Title: EMIHUDRAFT_448597, Malate dehydrogenase in Emiliania huxleyi

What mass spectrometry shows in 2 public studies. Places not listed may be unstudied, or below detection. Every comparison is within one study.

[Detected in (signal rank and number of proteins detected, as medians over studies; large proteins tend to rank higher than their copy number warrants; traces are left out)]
cultured cells	rank 670 of 2300 (2 studies, 230 to 1100)

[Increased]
100 nM HHQ vs DMSO control — Emiliania huxleyi cultures — 1.9× (n=4)
100 ng/ml HHQ vs DMSO vehicle control — axenic Emiliania huxleyi CCMP2090 cultures — 2.8× (n=4)